# Cer 18:2;O2/17:0

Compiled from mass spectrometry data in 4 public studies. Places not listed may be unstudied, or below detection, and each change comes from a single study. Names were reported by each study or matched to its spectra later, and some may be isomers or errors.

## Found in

* bone (Homo sapiens)  1 study
* heart (Mus musculus)  1 study
* blood plasma (Mus musculus)  1 study
* liver (Mus musculus)  1 study
* liver tumor (Mus musculus)  1 study

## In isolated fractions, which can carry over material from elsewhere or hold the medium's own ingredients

* kidney cortex, mitochondria (Rattus norvegicus)  1 study